**Escherichia coli fucA, L-fuculose phosphate aldolase**

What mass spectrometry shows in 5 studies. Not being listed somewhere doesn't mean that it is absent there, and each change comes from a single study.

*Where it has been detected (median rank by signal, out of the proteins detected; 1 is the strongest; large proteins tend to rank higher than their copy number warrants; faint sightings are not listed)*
* biofilm (Proteus mirabilis with Escherichia coli with Enterococcus faecalis): no. 1200 of 5700 (1 study)
* cultured cells: no. 1500 of 2900 (1 study)

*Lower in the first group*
* nitroxoline-resistant mutant M1 vs wild type, in Escherichia coli ATCC 25922 grown to early stationary phase in Mueller-Hinton broth: 2x (n=4)
* nitroxoline-resistant mutant M7 vs wild type, in Escherichia coli ATCC 25922 grown to early stationary phase in Mueller-Hinton broth: 2.2x (n=4)
* corramycin (0.125x MIC) vs DMSO, in Escherichia coli ATCC 25922 cells grown in LB to early stationary phase: 2.6x (n=4)
* tolC ybjP double deletion vs wild type, exponential phase, in Escherichia coli BW25113 cells grown in Mueller Hinton broth, exponential phase: 2.4x (n=3)